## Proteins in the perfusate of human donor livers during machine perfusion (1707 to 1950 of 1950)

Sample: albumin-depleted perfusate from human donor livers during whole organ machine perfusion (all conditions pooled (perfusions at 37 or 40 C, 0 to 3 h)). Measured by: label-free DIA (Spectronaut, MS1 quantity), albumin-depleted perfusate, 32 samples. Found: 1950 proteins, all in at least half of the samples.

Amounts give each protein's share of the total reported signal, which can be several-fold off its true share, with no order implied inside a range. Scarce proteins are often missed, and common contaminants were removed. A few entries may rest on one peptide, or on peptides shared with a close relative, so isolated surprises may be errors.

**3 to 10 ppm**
Very long-chain specific acyl-CoA dehydrogenase, mitochondrial (ACADVL)
Actin, alpha skeletal muscle (ACTA1)
Diamine oxidase [copper-containing] (AOC1)
Atlastin-3 (ATL3)
V-type proton ATPase subunit B, brain isoform (ATP6V1B2)
Ataxin-2-like protein (ATXN2L)
Brain acid soluble protein 1 (BASP1)
Caveolae-associated protein 2 (CAVIN2)
2',3'-cyclic-nucleotide 3'-phosphodiesterase (CNP)
Cold shock domain-containing protein E1 (CSDE1)
Tyrosine-protein kinase CSK (CSK)
Cytochrome P450 3A4 (CYP3A4)
Probable ATP-dependent RNA helicase DDX17 (DDX17)
Probable ATP-dependent RNA helicase DDX23 (DDX23)
Dipeptidase 2 (DPEP2)
EF-hand domain-containing protein D2 (EFHD2)
Filamin-C (FLNC)
Vascular endothelial growth factor receptor 3 (FLT4)
Fibronectin type-III domain-containing protein 3A (FNDC3A)
Follistatin (FST)
ATPase GET3 (GET3)
Golgi-associated plant pathogenesis-related protein 1 (GLIPR2)
Immunoglobulin lambda variable 1-40 (IGLV1-40)
Interferon regulatory factor 3 (IRF3)
U6 snRNA-associated Sm-like protein LSm3 (LSM3)
Multiple PDZ domain protein (MPDZ)
Myotubularin (MTM1)
NAD(P)H-hydrate epimerase (NAXE)
N-myc-interactor (NMI)
Cytosolic Fe-S cluster assembly factor NUBP1 (NUBP1)
Noelin (OLFM1)
tRNA N6-adenosine threonylcarbamoyltransferase (OSGEP)
PEST proteolytic signal-containing nuclear protein (PCNP)
Phospholipase A-2-activating protein (PLAA)
1-phosphatidylinositol 4,5-bisphosphate phosphodiesterase gamma-2 (PLCG2)
Protein phosphatase 1G (PPM1G)
Serine/threonine-protein phosphatase 6 regulatory subunit 2 (PPP6R2)
26S proteasome non-ATPase regulatory subunit 3 (PSMD3)
Small ribosomal subunit protein uS5 (RPS2)
Small ribosomal subunit protein eS7 (RPS7)
Vesicle-trafficking protein SEC22b (SEC22B)
Splicing factor 3B subunit 2 (SF3B2)
SHC-transforming protein 1 (SHC1)
S-phase kinase-associated protein 1 (SKP1)
Spectrin alpha chain, erythrocytic 1 (SPTA1)
Syntaxin-binding protein 2 (STXBP2)
Transgelin-2 (TAGLN2)
Ubiquitin-conjugating enzyme E2 J1 (UBE2J1)
Methylosome protein WDR77 (WDR77)
5'-3' exoribonuclease 2 (XRN2)

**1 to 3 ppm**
Iron-sulfur clusters transporter ABCB7, mitochondrial (ABCB7)
ATP-binding cassette sub-family F member 1 (ABCF1)
Active breakpoint cluster region-related protein (ABR)
BRISC complex subunit Abraxas 2 (ABRAXAS2)
Long-chain-fatty-acid--CoA ligase 5 (ACSL5)
A disintegrin and metalloproteinase with thrombospondin motifs 4 (ADAMTS4)
Double-stranded RNA-specific adenosine deaminase (ADAR)
Afadin (AFDN)
A-kinase anchor protein 12 (AKAP12)
Ankyrin repeat domain-containing protein 13D (ANKRD13D)
Annexin A7 (ANXA7)
AP-3 complex subunit mu-1 (AP3M1)
AP-5 complex subunit zeta-1 (AP5Z1)
Brefeldin A-inhibited guanine nucleotide-exchange protein 1 (ARFGEF1)
V-type proton ATPase subunit H (ATP6V1H)
Bcl-2-associated transcription factor 1 (BCLAF1)
Basigin (BSG)
Calcium-dependent secretion activator 1 (CADPS)
Calcium-binding and coiled-coil domain-containing protein 2 (CALCOCO2)
Calnexin (CANX)
C-C motif chemokine 21 (CCL21)
T-complex protein 1 subunit eta (CCT7)
CDK5 regulatory subunit-associated protein 3 (CDK5RAP3)
Cocaine esterase (CES2)
Chromodomain-helicase-DNA-binding protein 4 (CHD4)
Cytoskeleton-associated protein 2 (CKAP2)
Creatine kinase M-type (CKM)
CCR4-NOT transcription complex subunit 1 (CNOT1)
Ciliary neurotrophic factor receptor subunit alpha (CNTFR)
Cordon-bleu protein-like 1 (COBLL1)
Coronin-7 (CORO7)
Cysteine and glycine-rich protein 2 (CSRP2)
Catenin alpha-1 (CTNNA1)
Catenin beta-1 (CTNNB1)
Cytochrome P450 2C9 (CYP2C9)
m7GpppX diphosphatase (DCPS)
Dynactin subunit 2 (DCTN2)
DCN1-like protein 1 (DCUN1D1)
Desmin (DES)
Delta-like protein 1 (DLL1)
DnaJ homolog subfamily C member 3 (DNAJC3)
Dynamin-1-like protein (DNM1L)
Dr1-associated corepressor (DRAP1)
Pikachurin (EGFLAM)
Eukaryotic translation initiation factor 3 subunit E (EIF3E)
Eukaryotic translation initiation factor 3 subunit J (EIF3J)
Eukaryotic translation initiation factor 4 gamma 2 (EIF4G2)
Laforin (EPM2A)
RNA-binding protein EWS (EWSR1)
Fibulin-7 (FBLN7)
Alpha-ketoglutarate-dependent dioxygenase FTO (FTO)
Far upstream element-binding protein 3 (FUBP3)
Glucokinase regulatory protein (GCKR)
Rab GDP dissociation inhibitor alpha (GDI1)
GDNF family receptor alpha-1 (GFRA1)
Guanine nucleotide-binding protein subunit beta-4 (GNB4)
Glucoside xylosyltransferase 1 (GXYLT1)
Histidine--tRNA ligase, cytoplasmic (HARS1)
Hexokinase-3 (HK3)
Heterogeneous nuclear ribonucleoprotein M (HNRNPM)
Protein Hook homolog 1 (HOOK1)
Heterochromatin protein 1-binding protein 3 (HP1BP3)
17S U2 SnRNP complex component HTATSF1 (HTATSF1)
Huntingtin (HTT)
Integrator complex subunit 1 (INTS1)
Importin-5 (IPO5)
Intersectin-1 (ITSN1)
Importin subunit alpha-4 (KPNA3)
Importin subunit beta-1 (KPNB1)
Laminin subunit alpha-2 (LAMA2)
LanC-like protein 2 (LANCL2)
La-related protein 1 (LARP1)
Leucine--tRNA ligase, cytoplasmic (LARS1)
Legumain (LGMN)
LIM and senescent cell antigen-like-containing domain protein 2 (LIMS2)
Mitogen-activated protein kinase 1 (MAPK1)
Mitochondrial antiviral-signaling protein (MAVS)
LRP chaperone MESD (MESD)
Alpha-1,3-mannosyl-glycoprotein 2-beta-N-acetylglucosaminyltransferase (MGAT1)
Alpha-1,6-mannosyl-glycoprotein 2-beta-N-acetylglucosaminyltransferase (MGAT2)
Protein ENL (MLLT1)
Protein MON2 homolog (MON2)
Myosin phosphatase Rho-interacting protein (MPRIP)
mRNA turnover protein 4 homolog (MRTO4)
Matrix-remodeling-associated protein 5 (MXRA5)
Myeloid differentiation primary response protein MyD88 (MYD88)
Glutamine-dependent NAD(+) synthetase (NADSYN1)
Neural cell adhesion molecule 1 (NCAM1)
Protein Niban 2 (NIBAN2)
28S rRNA (cytosine(4447)-C(5))-methyltransferase (NOP2)
Neuropilin-2 (NRP2)
RNA cytosine C(5)-methyltransferase NSUN2 (NSUN2)
Cancer-related nucleoside-triphosphatase (NTPCR)
U8 snoRNA-decapping enzyme (NUDT16)
Nuclear mitotic apparatus protein 1 (NUMA1)
Nuclear pore complex protein Nup214 (NUP214)
Platelet-activating factor acetylhydrolase IB subunit alpha2 (PAFAH1B2)
Serine/threonine-protein kinase PAK 1 (PAK1)
Papilin (PAPLN)
Protein mono-ADP-ribosyltransferase PARP3 (PARP3)
Beta-parvin (PARVB)
Propionyl-CoA carboxylase beta chain, mitochondrial (PCCB)
Profilin-2 (PFN2)
Phosphatidylinositol-binding clathrin assembly protein (PICALM)
Extracellular tyrosine-protein kinase PKDCC (PKDCC)
1-phosphatidylinositol 4,5-bisphosphate phosphodiesterase beta-3 (PLCB3)
NADPH--cytochrome P450 reductase (POR)
Putative beta-actin-like protein 3 (POTEKP)
Peptidyl-prolyl cis-trans isomerase H (PPIH)
26S proteasome non-ATPase regulatory subunit 1 (PSMD1)
Prostaglandin E synthase 3 (PTGES3)
Prostaglandin F2 receptor negative regulator (PTGFRN)
Rab3 GTPase-activating protein non-catalytic subunit (RAB3GAP2)
Geranylgeranyl transferase type-2 subunit beta (RABGGTB)
Ran-specific GTPase-activating protein (RANBP1)
Ras-associated and pleckstrin homology domains-containing protein 1 (RAPH1)
RNA-binding protein 25 (RBM25)
Retinol dehydrogenase 16 (RDH16)
E3 ubiquitin-protein ligase RNF213 (RNF213)
Large ribosomal subunit protein uL23 (RPL23A)
Large ribosomal subunit protein uL3 (RPL3)
Large ribosomal subunit protein eL6 (RPL6)
Small ribosomal subunit protein eS8 (RPS8)
Ribosomal L1 domain-containing protein 1 (RSL1D1)
Phosphatidylinositol-3-phosphatase SAC1 (SACM1L)
Protein transport protein Sec23B (SEC23B)
SERPINE1 mRNA-binding protein 1 (SERBP1)
Mothers against decapentaplegic homolog 9 (SMAD9)
U1 small nuclear ribonucleoprotein 70 kDa (SNRNP70)
Vinexin (SORBS3)
Ankyrin repeat domain-containing protein SOWAHC (SOWAHC)
Spectrin beta chain, non-erythrocytic 2 (SPTBN2)
Serrate RNA effector molecule homolog (SRRT)
Serine/arginine-rich splicing factor 7 (SRSF7)
Striatin (STRN)
TGF-beta-activated kinase 1 and MAP3K7-binding protein 1 (TAB1)
TBC1 domain family member 17 (TBC1D17)
Transferrin receptor protein 2 (TFR2)
Nucleolysin TIAR (TIAL1)
Tight junction protein ZO-3 (TJP3)
Transportin-1 (TNPO1)
Mitochondrial import receptor subunit TOM70 (TOMM70)
Dolichyl-diphosphooligosaccharide--protein glycosyltransferase subunit TUSC3 (TUSC3)
Ubiquitin-conjugating enzyme E2 G2 (UBE2G2)
Ubiquitin/ISG15-conjugating enzyme E2 L6 (UBE2L6)
Ubiquitin-conjugating enzyme E2 Z (UBE2Z)
E3 ubiquitin-protein ligase UBR1 (UBR1)
Ubiquitin carboxyl-terminal hydrolase isozyme L3 (UCHL3)
UDP-glucose:glycoprotein glucosyltransferase 1 (UGGT1)
Ubiquitin carboxyl-terminal hydrolase 24 (USP24)
Histone demethylase UTY (UTY/KDM6A)
Prefoldin subunit 3 (VBP1)
Actin-binding protein WASF2 (WASF2)
Zygote arrest protein 1 (ZAR1)
AN1-type zinc finger protein 2B (ZFAND2B)

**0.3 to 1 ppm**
L-aminoadipate-semialdehyde dehydrogenase-phosphopantetheinyl transferase (AASDHPPT)
Adhesion G-protein coupled receptor G6 (ADGRG6)
Adhesion G protein-coupled receptor L2 (ADGRL2)
ADP-ribosylation factor-like protein 8B (ARL8B)
Aspartyl/asparaginyl beta-hydroxylase (ASPH)
Caspase recruitment domain-containing protein 10 (CARD10)
Cadherin-13 (CDH13)
Cullin-1 (CUL1)
Discoidin, CUB and LCCL domain-containing protein 1 (DCBLD1)
Peroxisomal 2,4-dienoyl-CoA reductase [(3E)-enoyl-CoA-producing] (DECR2)
Eukaryotic translation initiation factor 4 gamma 3 (EIF4G3)
Eukaryotic translation initiation factor 4H (EIF4H)
Endoglin (ENG)
Golgi-specific brefeldin A-resistance guanine nucleotide exchange factor 1 (GBF1)
Bifunctional UDP-N-acetylglucosamine 2-epimerase/N-acetylmannosamine kinase (GNE)
Inhibin beta B chain (INHBB)
Inositol polyphosphate 1-phosphatase (INPP1)
Uncharacterized protein KIAA1671 (KIAA1671)
Laminin subunit gamma-1 (LAMC1)
Leucine-rich glioma-inactivated protein 1 (LGI1)
Beta-mannosidase (MANBA)
N-alpha-acetyltransferase 15, NatA auxiliary subunit (NAA15)
Nuclear factor NF-kappa-B p105 subunit (NFKB1)
Netrin-1 (NTN1)
Programmed cell death protein 10 (PDCD10)
Peptidoglycan recognition protein 1 (PGLYRP1)
Bone marrow proteoglycan (PRG2)
Rab3 GTPase-activating protein catalytic subunit (RAB3GAP1)
Rab GTPase-activating protein 1-like (RABGAP1L)
Small ribosomal subunit protein uS19 (RPS15)
P-selectin (SELP)
Spermatogenesis-defective protein 39 homolog (VIPAS39)
Putative WAS protein family homolog 3 (WASH3P/WASH2P)

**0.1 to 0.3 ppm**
Laminin subunit beta-2 (LAMB2)
Metallothionein-1F (MT1F)
Bis(5'-nucleosyl)-tetraphosphatase [asymmetrical] (NUDT2)
Probable helicase senataxin (SETX)
Zinc finger protein 410 (ZNF410)

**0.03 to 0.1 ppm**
Leucine-rich repeat transmembrane protein CCDC168 (CCDC168)